== Metabolites identified in leaves of kava (Piper methysticum) cultivar Issa ==

This sample is leaf tissue from the kava cultivar Issa (Piper methysticum), analysed by liquid chromatography with tandem mass spectrometry as part of a survey of leaf and stem chemistry in the genus Piper. Kava plants make kavalactones, which are styryl-pyrones with sedative activity. Compounds were identified by matching fragment spectra to libraries, so the list covers only part of the leaf's metabolites.

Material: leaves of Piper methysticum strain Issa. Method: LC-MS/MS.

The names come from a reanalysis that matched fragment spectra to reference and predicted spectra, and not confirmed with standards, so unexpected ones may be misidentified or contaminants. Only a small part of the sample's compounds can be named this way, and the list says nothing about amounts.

  3-Hydroxy-4-methoxy-2-(2-phenylethyl)-2,3-dihydropyran-6-one
  7,8-Dihydromethysticin
  Allantoic acid
  Arginine
  Aspartic acid
  Desmethoxyyangonin
  Dihydrokavain
  GABA
  Glutamic acid
  Glutamine
  Isoschaftoside
  Kawain
  Methionine
  Pantothenic acid
  S-Methylmethionine
  Spermidine
  Spermine
  Tyrosine
  Yangonin

Kawain, dihydrokavain, yangonin, desmethoxyyangonin and 7,8-dihydromethysticin represent the kavalactone family. The polyamines spermidine and spermine and the flavone C-glycoside isoschaftoside also matched, alongside common amino acids. Identifications come from spectral matching in a single run.